## Plasmodium falciparum Regulator of nonsense transcripts 3B, putative (PF3D7_1327700)

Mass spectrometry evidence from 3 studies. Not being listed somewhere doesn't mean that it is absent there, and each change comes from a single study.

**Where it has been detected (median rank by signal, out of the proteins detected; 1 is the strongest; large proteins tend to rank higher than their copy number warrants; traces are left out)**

gametocytes | no. 1700 of 4300 (1 study)
cultured cells | no. 1800 of 3800 (2 studies, 1500 to 2200)
asexual blood stage (Plasmodium falciparum with Homo sapiens) | no. 3200 of 5900 (1 study)

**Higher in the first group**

GID1 knockout vs wild type, in Plasmodium falciparum parasites in cultured human red blood cells, whole cell lysate: 1.6-fold (n=5)
GID2 knockout vs wild type, in Plasmodium falciparum parasites in cultured human red blood cells, whole cell lysate: 1.6-fold (n=5)

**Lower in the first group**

GD1 knockout vs wild type, day 5, in Plasmodium falciparum gametocytes in cultured human red blood cells: 1.6-fold (n=5)